**14,15-DiHETrE**

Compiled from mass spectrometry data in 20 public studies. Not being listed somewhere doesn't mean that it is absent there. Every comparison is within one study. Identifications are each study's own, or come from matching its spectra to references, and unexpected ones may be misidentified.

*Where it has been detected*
* blood plasma (Homo sapiens) — 8 studies
* blood serum (Mus musculus) — 3 studies
* corpus luteum (Bos taurus) — 1 study
* umbilical cord blood plasma (Homo sapiens) — 1 study
* liver (Homo sapiens) — 1 study
* blood serum (Homo sapiens) — 1 study
* bronchoalveolar lavage fluid (Macaca mulatta) — 1 study
* blood plasma (Macaca mulatta) — 1 study
* left lung (Macaca mulatta) — 1 study
* right lung (Macaca mulatta) — 1 study
* trachea (Macaca mulatta) — 1 study
* adipose tissue (Mus musculus) — 1 study
* blood plasma (Mus musculus) — 1 study
* kidney (Mus musculus) — 1 study
* liver (Mus musculus) — 1 study
* blood plasma (Ovis aries) — 1 study
* adipose tissue (Ovis aries) — 1 study
* colon (Rattus norvegicus) — 1 study
* blood plasma (Rattus norvegicus) — 1 study

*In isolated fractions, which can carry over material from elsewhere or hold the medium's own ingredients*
* dermal fibroblasts, culture medium (Mus musculus) — 1 study

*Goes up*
* wild-type cPLA2α virus vs CMV control virus, in cPLA2α knockout [culture medium of primary dermal fibroblasts from mice]: 3.8× (n=3)
* knock-in mutant cPLA2α virus vs CMV control virus, in cPLA2α knockout [culture medium of primary dermal fibroblasts from mice]: 3.7× (n=3)

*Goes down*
* EPA-FFA vs control diet [blood plasma of male F344 Pirc rats]: 1.8× (n=7)
* low-dose TP-252 vs control diet [blood plasma of male F344 Pirc rats]: 1.6× (n=7)
* high-dose TP-252 vs control diet [blood plasma of male F344 Pirc rats]: 2.1× (n=7)
* high-dose TP-252 plus naproxen vs control diet [blood plasma of male F344 Pirc rats]: 4.1× (n=7)
* EPA-FFA vs control diet [tumor-adjacent normal colon of male F344 Pirc rats]: 7.6× (n=7)
* low-dose TP-252 vs control diet [tumor-adjacent normal colon of male F344 Pirc rats]: 4.4× (n=7)
* high-dose TP-252 vs control diet [tumor-adjacent normal colon of male F344 Pirc rats]: 4.5× (n=7)
* high-dose TP-252 plus naproxen vs control diet [tumor-adjacent normal colon of male F344 Pirc rats]: 5.7× (n=7)
* tx-j Atp7b mutant (Wilson disease model) vs C3H control [liver of 16-week-old C3H mice]: 1.7× (n=12)